Title: Chlorocebus sabaeus RECQL4 (RecQ like helicase 4)

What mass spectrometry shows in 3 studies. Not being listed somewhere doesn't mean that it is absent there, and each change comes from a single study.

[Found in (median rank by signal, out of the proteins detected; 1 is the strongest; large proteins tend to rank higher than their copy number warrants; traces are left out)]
• Vero E6 cells  no. 3300 of 5100 (2 studies, 2600 to 4000)
• Vero E6 cells (Chlorocebus sabaeus with Severe acute respiratory syndrome coronavirus 2)  no. 3500 of 5200 (2 studies, 2900 to 4100)
• COS-7 cells  no. 5000 of 7900 (1 study)